**Gls2 (Glutaminase liver isoform, mitochondrial) in Mus musculus**

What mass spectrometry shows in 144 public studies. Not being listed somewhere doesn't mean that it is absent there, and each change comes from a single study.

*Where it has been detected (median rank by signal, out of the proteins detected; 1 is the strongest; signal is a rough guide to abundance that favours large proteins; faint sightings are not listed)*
• hepatocytes  #520 of 3900 (5 studies, 410 to 1500)
• liver  #620 of 4500 (94 studies, middle half 430 to 820)
• primary hepatocytes  #720 of 4900 (2 studies, 700 to 750)
• MIN6 cells  #1500 of 8300 (1 study)
• cerebellum  #1700 of 6600 (3 studies, 1100 to 2300)
• hippocampus  #2000 of 6700 (8 studies, middle half 1000 to 4100)
• hippocampal neurons  #2300 of 8000 (1 study)
• pancreas  #2600 of 7400 (2 studies, 2300 to 2800)
• intestine  #2900 of 8000 (1 study)
• Th17 cells  #2700 of 6000 (1 study)
• Hepa 1-6 cells  #3600 of 7800 (1 study)
• intestinal epithelial cells  #3600 of 7300 (1 study)
• heart  #3000 of 4500 (1 study)
• hypothalamus  #3800 of 7100 (3 studies, 1300 to 4100)
• prefrontal cortex  #3600 of 6200 (1 study)
• cerebral cortex  #4200 of 7200 (3 studies, 1400 to 5900)
• IMG microglial cells  #4500 of 8100 (1 study)
• mIMCD3 cells  #3800 of 5500 (1 study)
• thalamus  #5100 of 8800 (1 study)
• CD8+ T cells  #4600 of 6800 (1 study)
• cortex  #4500 of 6700 (1 study)
• subcutaneous adipose tissue  #6000 of 8700 (1 study)

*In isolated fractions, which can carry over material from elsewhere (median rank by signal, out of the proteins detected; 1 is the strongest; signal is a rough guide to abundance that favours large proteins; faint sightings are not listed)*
• liver, nuclear extract  #330 of 6500 (1 study)
• liver, cytoplasm  #400 of 6600 (1 study)
• lung, nuclear extract  #490 of 7400 (1 study)
• liver, mitochondria  #260 of 1600 (5 studies, 130 to 540)
• primary hepatocytes, insoluble fraction  #310 of 2200 (1 study)
• kidney, nuclear extract  #720 of 7200 (1 study)
• striatum, synaptosomes  #1400 of 7800 (1 study)
• liver, membranes  #960 of 3500 (1 study)

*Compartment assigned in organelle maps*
• mitochondrion  liver, E14TG2a cells

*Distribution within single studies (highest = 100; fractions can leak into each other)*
• liver mitochondria 100, brown adipose tissue mitochondria 1
• liver 100, kidney 15, brain 11
• liver 100, brain 14, kidney 10
• liver 100, brain 16
• fractions of 4T1 cells: motile vesicles 100, blebbisomes 88, 2800 g pellet 19, large extracellular vesicles 10

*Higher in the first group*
• primary B cells from mouse lymph nodes | activated vs naive | quantified only in Activated control (n=3)
• brain of C57BL/6J mice | 4 weeks vs 1 week of age | 2.3-fold (n=9)
• mouse CCE embryonic stem cells | Lsd1 knockout vs wild type | 1.6-fold (n=4)
• mouse Hepa1-6 hepatoma cells | 6-AN/Cys@ZIF-8 (24 h) vs untreated | 2.5-fold (n=4)
• kidney of C57BL/6J mice | 4 weeks vs 1 week of age | 1.8-fold (n=10)
• liver of male C57BL/6 mice | NPLC0393 vs no NPLC0393, both with CCl4 | 1.5-fold (n=3)
• liver of C57BL/6J mice | 4 weeks vs 1 week of age | 3.6-fold (n=10)
• cytoplasmic fraction of livers from 3-month-old C57BL/6 mice | p62 T352A knock-in vs p62 wild type, both with hepatocyte Atg7 knockout | 1.8-fold
• liver of mice | long-acting glucagon analogue vs vehicle, chow diet | 2.7-fold (n=4)
• primary hepatocytes isolated from liver of adult male C57BL/6NTac mice and 2D-cultured vs liver of adult male C57BL/6NTac mice | 24 h 2D culture of primary hepatocytes vs whole liver | 1.7-fold (n=8)

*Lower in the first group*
• mouse E14Tg2a embryonic stem cells | serum/LIF steady state vs 2iL ground state | quantified only in 2iL ground state (n=3)
• mouse E14Tg2a embryonic stem cells | 2iL to serum/LIF for 1 day vs 2iL | quantified only in 2iL ground state (n=3)
• mouse CCE embryonic stem cells | wild-type LSD1 rescue vs Lsd1 knockout | 1.6-fold (n=4)
• mouse CCE embryonic stem cells | catalytic-mutant LSD1 (A540E/K662A) rescue vs Lsd1 knockout | 1.3-fold (n=4)
• mouse EPP2 pancreatic cancer cells with doxycycline-induced Cas9 | Ctu1 knockout vs control, both DMSO | 1.6-fold (n=5)
• mouse EPP2 pancreatic cancer cells with doxycycline-induced Cas9 | Elp3 knockout vs control, both DMSO | 2-fold (n=5)
• mouse EPP2 pancreatic cancer cells with doxycycline-induced Cas9 | 50 nM rapamycin (40 h) vs DMSO in control cells | 2.1-fold (n=5)
• mouse EPP2 pancreatic cancer cells with doxycycline-induced Cas9 | Elp3 knockout vs control, both with 50 nM rapamycin | 1.8-fold (n=5); this study has 2 more such comparisons
• mitochondria isolated from liver of adult C3H/HeJ mice | DEN-induced tumor vs nontumor tissue of DEN-treated mice | 1.6-fold (n=9)
• liver of C57BL/6N-background mice | Apc/Smad4 intestinal cancer cachexia vs wild-type littermates, females | 1.5-fold (n=2)
• liver of C57BL/6N-background mice | Apc/Smad4 intestinal cancer cachexia vs wild-type littermates, males | 1.5-fold (n=2)
• liver of BALB/c nude mice | SEKI melanoma xenograft cachexia vs tumour-free controls, females | 1.4-fold (n=2)
• liver of mice | CDAHFD vs regular chow | 1.9-fold (n=6)
• decellularized and ECM-enriched liver of C57BL/6 mice | MC38 liver metastases vs intact liver | 2.4-fold (n=4)
• liver of male C57BL/6 mice | CCl4 vs olive oil control | 1.5-fold (n=3)
• liver of mice | HPRT1 DsiRNA lipid nanoparticles vs no lipid nanoparticles, wild type | 1.9-fold (n=3)
• ultrapure mitochondria isolated from liver of adult male C57BL/6N mice on a chow diet | IMT vs vehicle, both on a chow diet | 1.5-fold (n=3)
• ultrapure mitochondria isolated from liver of adult male C57BL/6N mice on a high-fat diet | IMT vs vehicle, both on a high-fat diet | 1.7-fold (n=3)
• liver of adult male C57BL/6J mice | high-fat diet vs normal chow diet | 1.7-fold (n=2)
• liver of adult male C57BL/6J mice | high-fat diet alternating with ketogenic diet vs high-fat diet alone | 1.9-fold (n=2)
• liver of mice | advanced NASH (fibrotic) vs normal | 2.9-fold (n=8)
• liver of aged male C57BL/6J mice | polypharmacy vs untreated control | 1.9-fold (n=8)
• liver of Ldlr-deficient mice | high-fat diet vs regular chow diet, 3 months | 2-fold (n=6)
• liver of mice | liver-specific Lonp1 knockout vs wild type | 1.9-fold (n=3)
• cytoplasmic fraction of livers from 3-month-old C57BL/6 mice | hepatocyte-specific Atg7 knockout vs control | 2.2-fold
• cytoplasmic fraction of livers from 3-month-old C57BL/6 mice | hepatocyte Atg7 knockout with p62 S351A vs control | 2.1-fold
• liver of adult male CD2F1 mice | C26 tumour-bearing cachexia vs PBS control, both vehicle-treated | 1.5-fold (n=4)
• liver of mice | partial hepatectomy vs control | 1.6-fold (n=7)
• liver of adult male mice | fast food-mimicking diet vs low-fat diet, both at 22 °C for 24 weeks | 1.7-fold (n=6)
• pancreas of mice | cerulein-induced acute pancreatitis vs sham | 1.6-fold (n=6)

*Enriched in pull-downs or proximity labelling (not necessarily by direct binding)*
• anti-KLF5 and control IgG immunoprecipitations from mouse E14 embryonic stem cells | KLF5 antibody pull-down vs IgG control | quantified only in ESC KLF5 (n=3)
• streptavidin pull-downs of TurboID-biotinylated proteins from mouse N2a neuroblastoma cells stably expressing TurboID, labelled with 50 µM biotin for 30 min | BIN1 isoform 1-TurboID vs cytosolic TurboID proximity labeling | 2.9-fold (n=3)
• anti-KLF5 and control IgG immunoprecipitations from mouse trophoblast stem cells | KLF5 antibody pull-down vs IgG control | quantified only in TSC KLF5 (n=3)

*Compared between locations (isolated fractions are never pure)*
• extracellular vesicles from mouse 4T1 breast cancer cells | MoVes vs large EVs | 8.3-fold higher (n=3)
• Mus musculus | brain capillary fraction vs whole brain lysate | 4.8-fold lower (n=4)
• Mus musculus | kidney vs brain | 1.5-fold lower (n=2)
• Mus musculus nuclear extract | kidney vs liver, ZT4 | 2.4-fold lower (n=3)
• hepatocytes sorted by CD73 and E-cadherin from mouse liver | lobule layer 8 vs lobule layer 1 | 820-fold higher (n=5)
• Mus musculus | liver vs brain | 9-fold higher (n=2)
• Mus musculus liver | pericentric heterochromatin vs whole nuclei, liver | 15-fold lower (n=3)
• Mus musculus | liver vs brain | 7-fold higher (n=2)